Title: Danio rerio POF1B actin binding protein (pof1b) [A0A2R8PYS8]

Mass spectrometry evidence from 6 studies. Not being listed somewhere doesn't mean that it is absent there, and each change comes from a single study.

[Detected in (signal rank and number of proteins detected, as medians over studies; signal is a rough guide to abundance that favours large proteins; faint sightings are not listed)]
- embryo | no. 910 of 7700 (1 study)
- larval trunk | no. 1000 of 5700 (1 study)
- ventricle | no. 1100 of 5000 (1 study)
- atrium | no. 1200 of 5300 (1 study)
- sperm | no. 2100 of 4700 (1 study)
- larva | no. 2700 of 6000 (1 study)
- PAC2 cells | no. 4200 of 6400 (1 study)

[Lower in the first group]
- day 14 (stationary phase) vs day 8 (exponential phase) [zebrafish PAC2 embryonic cell line cultured cells]: 1.9x (n=4)